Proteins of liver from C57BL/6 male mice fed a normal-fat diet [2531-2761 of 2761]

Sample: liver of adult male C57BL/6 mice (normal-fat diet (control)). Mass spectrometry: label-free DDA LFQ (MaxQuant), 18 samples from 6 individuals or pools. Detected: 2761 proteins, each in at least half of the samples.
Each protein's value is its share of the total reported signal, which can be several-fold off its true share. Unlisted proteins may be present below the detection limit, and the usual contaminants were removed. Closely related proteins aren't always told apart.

2531. Cyclin-dependent kinase 5 (Cdk5) [P49615]	4.9 ppm, seen in 12 of 18
2532. TBC1 domain family member 15 (Tbc1d15) [Q9CXF4]	4.9 ppm, seen in 15 of 18
2533. Serine/threonine-protein kinase mTOR (Mtor) [Q9JLN9]	4.9 ppm, seen in 15 of 18
2534. Coiled-coil domain-containing protein 22 (Ccdc22) [Q9JIG7]	4.9 ppm, seen in 12 of 18
2535. Nuclear pore complex protein Nup93 (Nup93) [Q8BJ71]	4.9 ppm, seen in 13 of 18
2536. Protein FAM114A2 (Fam114a2) [Q8VE88]	4.8 ppm, seen in 17 of 18
2537. Epidermal growth factor receptor substrate 15-like 1 (Eps15l1) [Q60902]	4.8 ppm, seen in 15 of 18
2538. Cell division cycle and apoptosis regulator protein 1 (Ccar1) [Q8CH18]	4.8 ppm, seen in 12 of 18
2539. Valine--tRNA ligase, mitochondrial (Vars2) [Q3U2A8]	4.8 ppm, seen in 14 of 18
2540. Exopolyphosphatase PRUNE1 (Prune1) [Q8BIW1]	4.8 ppm, seen in 12 of 18
2541. Membrane-bound acylglycerophosphatidylinositol O-acyltransferase MBOAT7 (Mboat7) [Q8CHK3]	4.7 ppm, seen in 11 of 18
2542. Required for meiotic nuclear division protein 1 homolog (Rmnd1) [Q8CI78]	4.7 ppm, seen in 14 of 18
2543. E3 ubiquitin-protein ligase HECTD3 (Hectd3) [Q3U487]	4.7 ppm, seen in 13 of 18
2544. Trimethyllysine dioxygenase, mitochondrial (Tmlhe) [Q91ZE0]	4.7 ppm, seen in 13 of 18
2545. Integrin alpha-5 (Itga5) [P11688]	4.7 ppm, seen in 12 of 18
2546. Probable gluconokinase (Idnk) [Q8R0J8]	4.7 ppm, seen in 10 of 18
2547. Protein numb homolog (Numb) [Q9QZS3]	4.6 ppm, seen in 9 of 18
2548. Small ribosomal subunit protein mS26 (Mrps26) [Q80ZS3]	4.6 ppm, seen in 13 of 18
2549. Nucleolysin TIAR (Tial1) [P70318]	4.6 ppm, seen in 10 of 18
2550. Serine--tRNA ligase, mitochondrial (Sars2) [Q9JJL8]	4.6 ppm, seen in 11 of 18
2551. G-rich sequence factor 1 (Grsf1) [Q8C5Q4]	4.6 ppm, seen in 9 of 18
2552. Chromatin target of PRMT1 protein (Chtop) [Q9CY57]	4.6 ppm, seen in 11 of 18
2553. Electrogenic sodium bicarbonate cotransporter 1 (Slc4a4) [O88343]	4.6 ppm, seen in 10 of 18
2554. Arf-GAP domain and FG repeat-containing protein 2 (Agfg2) [Q80WC7]	4.5 ppm, seen in 12 of 18
2555. Muscleblind-like protein 1 (Mbnl1/Mbnl2) [Q9JKP5]	4.5 ppm, seen in 12 of 18
2556. Intracellular hyaluronan-binding protein 4 (Habp4) [Q9JKS5]	4.5 ppm, seen in 11 of 18
2557. Large ribosomal subunit protein uL11m (Mrpl11) [Q9CQF0]	4.5 ppm, seen in 12 of 18
2558. FERM, ARHGEF and pleckstrin domain-containing protein 2 (Farp2) [Q91VS8]	4.5 ppm, seen in 11 of 18
2559. Tetraspanin-9 (Tspan9) [Q8BJU2]	4.5 ppm, seen in 10 of 18
2560. BCL2/adenovirus E1B 19 kDa protein-interacting protein 3 (Bnip3) [O55003]	4.5 ppm, seen in 12 of 18
2561. Phosphatidylinositol 4-kinase alpha (Pi4ka) [A0A140T8I9]	4.5 ppm, seen in 11 of 18
2562. Transcription elongation factor A protein 1 (Tcea1) [P10711]	4.5 ppm, seen in 12 of 18
2563. Protein OS-9 (Os9) [Q8K2C7]	4.4 ppm, seen in 12 of 18
2564. ATP synthase mitochondrial F1 complex assembly factor 2 (Atpaf2) [Q91YY4]	4.4 ppm, seen in 13 of 18
2565. UV excision repair protein RAD23 homolog A (Rad23a) [P54726]	4.4 ppm, seen in 13 of 18
2566. Calpastatin (Cast) [P51125]	4.4 ppm, seen in 15 of 18
2567. Cysteine protease ATG4B (Atg4b) [Q8BGE6]	4.4 ppm, seen in 14 of 18
2568. Small ribosomal subunit protein uS10m (Mrps10) [Q80ZK0]	4.4 ppm, seen in 12 of 18
2569. NEDD8-activating enzyme E1 regulatory subunit (Nae1) [Q8VBW6]	4.3 ppm, seen in 14 of 18
2570. Iron-sulfur cluster transfer protein NUBPL (Nubpl) [Q9CWD8]	4.3 ppm, seen in 14 of 18
2571. Phosphorylase b kinase regulatory subunit alpha, liver isoform (Phka2) [Q8BWJ3]	4.3 ppm, seen in 13 of 18
2572. Exocyst complex component 2 (Exoc2) [Q9D4H1]	4.3 ppm, seen in 14 of 18
2573. ATP-binding cassette sub-family D member 2 (Abcd2) [Q61285]	4.3 ppm, seen in 9 of 18
2574. Sorting nexin-6 (Snx6) [Q6P8X1]	4.3 ppm, seen in 12 of 18
2575. Signal recognition particle 9 kDa protein (Srp9) [P49962]	4.3 ppm, seen in 9 of 18
2576. Ragulator complex protein LAMTOR1 (Lamtor1) [Q9CQ22]	4.2 ppm, seen in 11 of 18
2577. Deoxyguanosine kinase, mitochondrial (Dguok) [Q9QX60]	4.2 ppm, seen in 10 of 18
2578. Apolipoprotein A-II (Apoa2) [P09813]	4.2 ppm, seen in 11 of 18
2579. ER membrane protein complex subunit 4 (Emc4) [Q9CZX9]	4.2 ppm, seen in 11 of 18
2580. 2-amino-3-carboxymuconate-6-semialdehyde decarboxylase (Acmsd) [Q8R519]	4.2 ppm, seen in 17 of 18
2581. Adenosine 5'-monophosphoramidase HINT3 (Hint3) [Q9CPS6]	4.2 ppm, seen in 12 of 18
2582. Dual E2 ubiquitin-conjugating enzyme/E3 ubiquitin-protein ligase BIRC6 (Birc6) [O88738]	4.2 ppm, seen in 9 of 18
2583. Actin-like protein 6A (Actl6a) [Q9Z2N8]	4.2 ppm, seen in 12 of 18
2584. DnaJ homolog subfamily C member 5 (Dnajc5) [P60904]	4.2 ppm, seen in 10 of 18
2585. GPI-anchor transamidase component PIGS (Pigs) [Q6PD26]	4.1 ppm, seen in 16 of 18
2586. FACT complex subunit SSRP1 (Ssrp1) [Q08943]	4.1 ppm, seen in 12 of 18
2587. Dynein light chain Tctex-type 3 (Dynlt3) [P56387]	4.1 ppm, seen in 11 of 18
2588. Angiotensinogen (Agt) [P11859]	4.1 ppm, seen in 13 of 18
2589. Heat shock protein beta-8 (Hspb8) [Q9JK92]	4.1 ppm, seen in 10 of 18
2590. Cyclic GMP-AMP phosphodiesterase SMPDL3A (Smpdl3a) [P70158]	4 ppm, seen in 12 of 18
2591. Intercellular adhesion molecule 1 (Icam1) [P13597]	4 ppm, seen in 12 of 18
2592. DnaJ homolog subfamily C member 1 (Dnajc1) [Q61712]	4 ppm, seen in 10 of 18
2593. Growth factor receptor-bound protein 7 (Grb7) [Q03160]	4 ppm, seen in 13 of 18
2594. Platelet factor 4 (Pf4) [Q9Z126]	4 ppm, seen in 9 of 18
2595. Coiled-coil domain-containing protein 124 (Ccdc124) [Q9D8X2]	4 ppm, seen in 11 of 18
2596. Alpha-1-acid glycoprotein 1 (Orm1) [Q60590]	4 ppm, seen in 13 of 18
2597. Lipopolysaccharide-responsive and beige-like anchor protein (Lrba) [Q9ESE1]	4 ppm, seen in 9 of 18
2598. UBX domain-containing protein 1 (Ubxn1) [Q922Y1]	4 ppm, seen in 9 of 18
2599. Lysophosphatidylserine lipase ABHD12 (Abhd12) [Q99LR1]	3.9 ppm, seen in 14 of 18
2600. Methyl-CpG-binding protein 2 (Mecp2) [Q9Z2D6]	3.9 ppm, seen in 13 of 18
2601. Serpin H1 (Serpinh1) [P19324]	3.8 ppm, seen in 11 of 18
2602. Cytosolic purine 5'-nucleotidase (Nt5c2) [Q3V1L4]	3.8 ppm, seen in 13 of 18
2603. Thymosin beta-4 (Tmsb4x) [P20065]	3.8 ppm, seen in 10 of 18
2604. Large ribosomal subunit protein bL27m (Mrpl27) [Q99N92]	3.8 ppm, seen in 9 of 18
2605. Lysosomal phospholipase A and acyltransferase (Pla2g15) [Q8VEB4]	3.8 ppm, seen in 12 of 18
2606. Ribonuclease T2-B (Rnaset2b/Rnaset2a) [C0HKG6]	3.8 ppm, seen in 11 of 18
2607. Probable N-acetyltransferase family 8 member 5 (Nat8f5) [Q9QXS8]	3.8 ppm, seen in 10 of 18
2608. HCLS1-associated protein X-1 (Hax1) [O35387]	3.8 ppm, seen in 12 of 18
2609. Tubulin-folding cofactor B (Tbcb) [Q9D1E6]	3.7 ppm, seen in 10 of 18
2610. Extended synaptotagmin-2 (Esyt2) [Q3TZZ7]	3.7 ppm, seen in 12 of 18
2611. Ras-related GTP-binding protein C (Rragc/Rragd) [Q99K70]	3.7 ppm, seen in 14 of 18
2612. SNW domain-containing protein 1 (Snw1) [Q9CSN1]	3.6 ppm, seen in 11 of 18
2613. Eukaryotic translation elongation factor 1 epsilon-1 (Eef1e1) [Q9D1M4]	3.6 ppm, seen in 11 of 18
2614. Putative RNA-binding protein Luc7-like 1 (Luc7l) [Q9CYI4]	3.6 ppm, seen in 13 of 18
2615. GTPase HRas (Hras) [Q61411]	3.6 ppm, seen in 9 of 18
2616. Nicotinamide/nicotinic acid mononucleotide adenylyltransferase 3 (Nmnat3) [Q99JR6]	3.6 ppm, seen in 13 of 18
2617. EH domain-containing protein 4 (Ehd4) [Q9EQP2]	3.6 ppm, seen in 11 of 18
2618. Poly [ADP-ribose] polymerase 1 (Parp1) [P11103]	3.6 ppm, seen in 9 of 18
2619. Ras-related protein Rab-4A (Rab4a) [P56371]	3.6 ppm, seen in 10 of 18
2620. ER membrane protein complex subunit 10 (Emc10) [Q3TAS6]	3.6 ppm, seen in 11 of 18
2621. Mitochondrial fission regulator 1-like (Mtfr1l) [Q9CWE0]	3.5 ppm, seen in 12 of 18
2622. 85/88 kDa calcium-independent phospholipase A2 (Pla2g6) [P97819]	3.5 ppm, seen in 11 of 18
2623. Cadherin-1 (Cdh1) [P09803]	3.5 ppm, seen in 11 of 18
2624. Cytochrome P450 7A1 (Cyp7a1) [Q64505]	3.5 ppm, seen in 13 of 18
2625. Transportin-3 (Tnpo3) [Q6P2B1]	3.5 ppm, seen in 9 of 18
2626. Kinesin-like protein KIF1B (Kif1b) [Q60575]	3.5 ppm, seen in 9 of 18
2627. Ubiquitin domain-containing protein UBFD1 (Ubfd1) [Q78JW9]	3.4 ppm, seen in 10 of 18
2628. Probable arginine--tRNA ligase, mitochondrial (Rars2) [Q3U186]	3.4 ppm, seen in 9 of 18
2629. Brefeldin A-inhibited guanine nucleotide-exchange protein 1 (Arfgef1) [G3X9K3]	3.4 ppm, seen in 11 of 18
2630. Phospholipid phosphatase 3 (Plpp3) [Q99JY8]	3.4 ppm, seen in 12 of 18
2631. FERM, ARHGEF and pleckstrin domain-containing protein 1 (Farp1) [F8VPU2]	3.4 ppm, seen in 12 of 18
2632. ATP-binding cassette sub-family B member 6 (Abcb6) [Q9DC29]	3.4 ppm, seen in 12 of 18
2633. TIP41-like protein (Tiprl) [Q8BH58]	3.4 ppm, seen in 12 of 18
2634. MIF4G domain-containing protein (Mif4gd) [Q3UBZ5]	3.4 ppm, seen in 12 of 18
2635. Complement component C6 (C6) [E9Q6D8]	3.4 ppm, seen in 10 of 18
2636. Pinin (Pnn) [O35691]	3.4 ppm, seen in 12 of 18
2637. Fatty acid desaturase 6 (Fads6) [Q80UG1]	3.3 ppm, seen in 11 of 18
2638. Large ribosomal subunit protein mL45 (Mrpl45) [Q9D0Q7]	3.3 ppm, seen in 11 of 18
2639. Short-chain dehydrogenase/reductase family 42E member 1 (Sdr42e1) [Q9D665]	3.3 ppm, seen in 11 of 18
2640. Carbohydrate-responsive element-binding protein (Mlxipl) [Q99MZ3]	3.3 ppm, seen in 12 of 18
2641. Protein FAM98B (Fam98b) [Q80VD1]	3.3 ppm, seen in 10 of 18
2642. 3'-5' exoribonuclease HELZ2 (Helz2) [E9QAM5]	3.3 ppm, seen in 11 of 18
2643. BAR/IMD domain-containing adapter protein 2 (Baiap2) [Q8BKX1]	3.3 ppm, seen in 13 of 18
2644. N-acetylglucosamine-6-phosphate deacetylase (Amdhd2) [Q8JZV7]	3.3 ppm, seen in 10 of 18
2645. Quinone oxidoreductase-like protein 1 (Cryzl1) [Q921W4]	3.3 ppm, seen in 14 of 18
2646. Small ribosomal subunit protein bS1m (Mrps28) [Q9CY16]	3.2 ppm, seen in 11 of 18
2647. Protein scribble homolog (Scrib) [Q80U72]	3.2 ppm, seen in 11 of 18
2648. Large ribosomal subunit protein mL38 (Mrpl38) [Q8K2M0]	3.2 ppm, seen in 12 of 18
2649. Ubiquitin-like modifier-activating enzyme 6 (Uba6) [Q8C7R4]	3.2 ppm, seen in 12 of 18
2650. Large ribosomal subunit protein uL18m (Mrpl18) [Q9CQL5]	3.2 ppm, seen in 9 of 18
2651. Actin-histidine N-methyltransferase (Setd3) [Q91WC0]	3.2 ppm, seen in 12 of 18
2652. Alpha-amylase 1 (Amy1) [P00687]	3.2 ppm, seen in 9 of 18
2653. Probable leucine--tRNA ligase, mitochondrial (Lars2) [Q8VDC0]	3.2 ppm, seen in 11 of 18
2654. Ran-binding protein 10 (Ranbp10) [Q6VN19]	3.2 ppm, seen in 10 of 18
2655. Protein mono-ADP-ribosyltransferase PARP3 (Parp3) [Q3ULW8]	3.2 ppm, seen in 11 of 18
2656. Small ribosomal subunit protein mS40 (Mrps18b) [Q99N84]	3.1 ppm, seen in 11 of 18
2657. E3 ubiquitin-protein ligase RNF213 (Rnf213) [E9Q555]	3.1 ppm, seen in 11 of 18
2658. WD repeat-containing protein 11 (Wdr11) [Q8K1X1]	3.1 ppm, seen in 13 of 18
2659. Small ribosomal subunit protein uS3m (Mrps24) [Q9CQV5]	3.1 ppm, seen in 10 of 18
2660. Mitochondrial coenzyme A diphosphatase NUDT8 (Nudt8) [Q9CR24]	3.1 ppm, seen in 16 of 18
2661. BTB/POZ domain-containing protein KCTD12 (Kctd12) [Q6WVG3]	3 ppm, seen in 11 of 18
2662. U8 snoRNA-decapping enzyme (Nudt16) [Q6P3D0]	3 ppm, seen in 11 of 18
2663. Dynactin subunit 4 (Dctn4) [Q8CBY8]	3 ppm, seen in 11 of 18
2664. Ethanolaminephosphotransferase 1 (Selenoi) [Q80TA1]	3 ppm, seen in 10 of 18
2665. Ubiquitin-conjugating enzyme E2 G1 (Ube2g1) [P62254]	3 ppm, seen in 11 of 18
2666. Nucleolar and coiled-body phosphoprotein 1 (Nolc1) [E9Q5C9]	3 ppm, seen in 10 of 18
2667. Amidophosphoribosyltransferase (Ppat) [Q8CIH9]	3 ppm, seen in 9 of 18
2668. THO complex subunit 2 (Thoc2) [B1AZI6]	3 ppm, seen in 13 of 18
2669. RAC-beta serine/threonine-protein kinase (Akt2) [Q60823]	3 ppm, seen in 9 of 18
2670. Four and a half LIM domains protein 1 (Fhl1) [P97447]	3 ppm, seen in 10 of 18
2671. Fucose mutarotase (Fuom) [Q8R2K1]	3 ppm, seen in 12 of 18
2672. RNA transcription, translation and transport factor protein (RTRAF) [Q9CQE8]	3 ppm, seen in 13 of 18
2673. SWI/SNF complex subunit SMARCC2 (Smarcc2/Smarcc1) [Q6PDG5]	2.9 ppm, seen in 12 of 18
2674. AH receptor-interacting protein (Aip) [O08915]	2.9 ppm, seen in 12 of 18
2675. N-acetylgalactosamine kinase (Galk2) [Q68FH4]	2.9 ppm, seen in 9 of 18
2676. Threonine--tRNA ligase, mitochondrial (Tars2) [Q3UQ84]	2.9 ppm, seen in 12 of 18
2677. Tumor susceptibility gene 101 protein (Tsg101) [Q61187]	2.9 ppm, seen in 16 of 18
2678. Peroxisomal membrane protein PMP34 (Slc25a17) [O70579]	2.9 ppm, seen in 11 of 18
2679. Sarcolemmal membrane-associated protein (Slmap) [Q3URD3]	2.8 ppm, seen in 11 of 18
2680. Protein YIF1A (Yif1a) [Q91XB7]	2.8 ppm, seen in 12 of 18
2681. Ribulose-phosphate 3-epimerase (Rpe) [Q8VEE0]	2.8 ppm, seen in 9 of 18
2682. Long-chain fatty acid transport protein 4 (Slc27a4) [Q91VE0]	2.8 ppm, seen in 10 of 18
2683. Acidic leucine-rich nuclear phosphoprotein 32 family member E (Anp32e) [P97822]	2.8 ppm, seen in 13 of 18
2684. Protein YIPF5 (Yipf5) [Q9EQQ2]	2.8 ppm, seen in 9 of 18
2685. Integral membrane protein 2B (Itm2b) [O89051]	2.8 ppm, seen in 9 of 18
2686. Inverted formin-2 (Inf2) [Q0GNC1]	2.8 ppm, seen in 11 of 18
2687. Tetraspanin-4 (Tspan4) [Q9DCK3]	2.7 ppm, seen in 10 of 18
2688. 5'-3' exoribonuclease 2 (Xrn2) [Q9DBR1]	2.7 ppm, seen in 10 of 18
2689. RNA-binding protein with multiple splicing (Rbpms) [Q9WVB0]	2.7 ppm, seen in 11 of 18
2690. Torsin-1A (Tor1a) [Q9ER39]	2.7 ppm, seen in 11 of 18
2691. COMM domain-containing protein 2 (Commd2) [Q8BXC6]	2.7 ppm, seen in 10 of 18
2692. AP-3 complex subunit sigma-1 (Ap3s1) [Q9DCR2]	2.7 ppm, seen in 11 of 18
2693. WASH complex subunit 5 (Washc5) [Q8C2E7]	2.7 ppm, seen in 14 of 18
2694. Glutathione peroxidase 3 (Gpx3) [P46412]	2.6 ppm, seen in 10 of 18
2695. Lysosomal acid phosphatase (Acp2) [P24638]	2.6 ppm, seen in 12 of 18
2696. Thiosulfate sulfurtransferase/rhodanese-like domain-containing protein 3 (Tstd3) [Q9D0B5]	2.6 ppm, seen in 11 of 18
2697. Cytosolic Fe-S cluster assembly factor NUBP2 (Nubp2) [Q9R061]	2.6 ppm, seen in 11 of 18
2698. mRNA cap guanine-N(7) methyltransferase (Rnmt) [Q9D0L8]	2.6 ppm, seen in 11 of 18
2699. CYFIP-related Rac1 interactor B (Cyrib) [Q921M7]	2.6 ppm, seen in 13 of 18
2700. Coiled-coil domain-containing protein 93 (Ccdc93) [Q7TQK5]	2.6 ppm, seen in 11 of 18
2701. ATP-binding cassette sub-family G member 8 (Abcg8) [Q9DBM0]	2.5 ppm, seen in 14 of 18
2702. Caspase-7 (Casp7) [P97864]	2.5 ppm, seen in 14 of 18
2703. Pre-mRNA-processing factor 6 (Prpf6) [Q91YR7]	2.5 ppm, seen in 10 of 18
2704. Ribosomal protein S6 kinase alpha-1 (Rps6ka1) [P18653]	2.5 ppm, seen in 9 of 18
2705. Ig kappa chain V-III region PC 2880/PC 1229 (Igkv3-7) [P01654]	2.5 ppm, seen in 10 of 18
2706. Ferroptosis suppressor protein 1 (Aifm2) [Q8BUE4]	2.5 ppm, seen in 10 of 18
2707. CD2-associated protein (Cd2ap) [Q9JLQ0]	2.5 ppm, seen in 10 of 18
2708. Leukocyte elastase inhibitor (Serpinb9) [O08797]	2.5 ppm, seen in 10 of 18
2709. Pantothenate kinase 1 (Pank1) [Q8K4K6]	2.4 ppm, seen in 12 of 18
2710. cAMP-dependent protein kinase catalytic subunit beta (Prkacb) [P68181]	2.4 ppm, seen in 9 of 18
2711. Golgin B1 (Golgb1) [E9QAH1]	2.4 ppm, seen in 10 of 18
2712. Kinesin-like protein KIF21A (Kif21a) [Q9QXL2]	2.3 ppm, seen in 9 of 18
2713. Transcription elongation factor, mitochondrial (Tefm) [Q5SSK3]	2.3 ppm, seen in 13 of 18
2714. Huntingtin-interacting protein 1-related protein (Hip1r) [Q9JKY5]	2.3 ppm, seen in 10 of 18
2715. Acyl-coenzyme A diphosphatase FITM2 (Fitm2) [P59266]	2.3 ppm, seen in 12 of 18
2716. Stromal membrane-associated protein 2 (Smap2) [Q7TN29]	2.2 ppm, seen in 9 of 18
2717. Cytidine deaminase (Cda) [P56389]	2.2 ppm, seen in 9 of 18
2718. StAR-related lipid transfer protein 4 (Stard4) [Q99JV5]	2.2 ppm, seen in 9 of 18
2719. ATP-dependent DNA/RNA helicase DHX36 (Dhx36) [Q8VHK9]	2.2 ppm, seen in 10 of 18
2720. Arf-GAP with dual PH domain-containing protein 2 (Adap2) [Q8R2V5]	2.2 ppm, seen in 13 of 18
2721. Trafficking protein particle complex subunit 5 (Trappc5) [Q9CQA1]	2.2 ppm, seen in 10 of 18
2722. Squalene synthase (Fdft1) [P53798]	2.1 ppm, seen in 9 of 18
2723. BolA-like protein 2 (Bola2) [Q8BGS2]	2.1 ppm, seen in 10 of 18
2724. Ubiquitin-conjugating enzyme E2 J1 (Ube2j1) [Q9JJZ4]	2.1 ppm, seen in 10 of 18
2725. Spliceosome associated factor 3, U4/U6 recycling protein (Sart3) [Q9JLI8]	2.1 ppm, seen in 9 of 18
2726. Dihydroxyacetone phosphate acyltransferase (Gnpat) [P98192]	2.1 ppm, seen in 9 of 18
2727. Tumor necrosis factor receptor type 1-associated DEATH domain protein (Tradd) [Q3U0V2]	2.1 ppm, seen in 11 of 18
2728. Elongation factor-like GTPase 1 (Efl1) [Q8C0D5]	2.1 ppm, seen in 9 of 18
2729. Histidine--tRNA ligase, mitochondrial (Hars2) [Q99KK9]	2.1 ppm, seen in 11 of 18
2730. Deubiquitinase OTUD6B (Otud6b) [Q8K2H2]	2.1 ppm, seen in 10 of 18
2731. Unconventional myosin-Id (Myo1d) [Q5SYD0]	2.1 ppm, seen in 11 of 18
2732. Protein farnesyltransferase/geranylgeranyltransferase type-1 subunit alpha (Fnta) [Q61239]	2 ppm, seen in 12 of 18
2733. Catechol O-methyltransferase domain-containing protein 1 (Comtd1) [Q8BIG7]	2 ppm, seen in 10 of 18
2734. Rho GTPase-activating protein 17 (Arhgap17) [Q3UIA2]	2 ppm, seen in 10 of 18
2735. Thrombospondin-1 (Thbs1) [P35441]	1.9 ppm, seen in 12 of 18
2736. Cytokine-like nuclear factor N-PAC (Glyr1) [Q922P9]	1.9 ppm, seen in 10 of 18
2737. Dimethylaniline monooxygenase [N-oxide-forming] 2 (Fmo2) [Q8K2I3]	1.8 ppm, seen in 11 of 18
2738. Serine/threonine-protein kinase 38 (Stk38) [Q91VJ4]	1.8 ppm, seen in 10 of 18
2739. GH3 domain-containing protein (Ghdc) [Q99J23]	1.8 ppm, seen in 9 of 18
2740. Large ribosomal subunit protein uL3m (Mrpl3) [Q99N95]	1.8 ppm, seen in 9 of 18
2741. Leucine-rich repeat-containing protein 40 (Lrrc40) [Q9CRC8]	1.8 ppm, seen in 10 of 18
2742. GTPase-activating protein and VPS9 domain-containing protein 1 (Gapvd1) [Q6PAR5]	1.8 ppm, seen in 9 of 18
2743. Arf-GAP domain and FG repeat-containing protein 1 (Agfg1) [Q8K2K6]	1.7 ppm, seen in 9 of 18
2744. E3 ubiquitin-protein ligase ARIH2 (Arih2) [Q9Z1K6]	1.7 ppm, seen in 10 of 18
2745. Serine/arginine-rich splicing factor 4 (Srsf4) [Q8VE97]	1.6 ppm, seen in 9 of 18
2746. Peptide-N(4)-(N-acetyl-beta-glucosaminyl)asparagine amidase (Ngly1) [Q9JI78]	1.6 ppm, seen in 10 of 18
2747. Elongator complex protein 1 (Elp1) [Q7TT37]	1.6 ppm, seen in 9 of 18
2748. Protein ABHD15 (Abhd15) [Q5F2F2]	1.6 ppm, seen in 9 of 18
2749. Inositol 1,4,5-trisphosphate-gated calcium channel ITPR1 (Itpr1) [P11881]	1.6 ppm, seen in 10 of 18
2750. Vacuolar protein sorting-associated protein 45 (Vps45) [P97390]	1.5 ppm, seen in 11 of 18
2751. Ubiquitin-like domain-containing CTD phosphatase 1 (Ublcp1) [Q8BGR9]	1.5 ppm, seen in 10 of 18
2752. Pleiotropic regulator 1 (Plrg1) [Q922V4]	1.4 ppm, seen in 9 of 18
2753. Thioredoxin domain-containing protein 9 (Txndc9) [Q9CQ79]	1.4 ppm, seen in 9 of 18
2754. Neuroblastoma amplified sequence (Nbas) [E9Q411]	1.4 ppm, seen in 9 of 18
2755. Nucleotide exchange factor SIL1 (Sil1) [Q9EPK6]	1.4 ppm, seen in 10 of 18
2756. Dr1-associated corepressor (Drap1) [Q9D6N5]	1.3 ppm, seen in 9 of 18
2757. Testis-expressed protein 2 (Tex2) [Q6ZPJ0]	1 ppm, seen in 10 of 18
2758. Protein BUD31 homolog (Bud31) [Q6PGH1]	0.85 ppm, seen in 9 of 18
2759. KN motif and ankyrin repeat domain-containing protein 2 (Kank2) [Q8BX02]	0.83 ppm, seen in 9 of 18
2760. Myosin-1 (Myh1) [Q5SX40]	0.77 ppm, seen in 14 of 18
2761. Tyrosine-protein phosphatase non-receptor type 9 (Ptpn9) [O35239]	0.71 ppm, seen in 9 of 18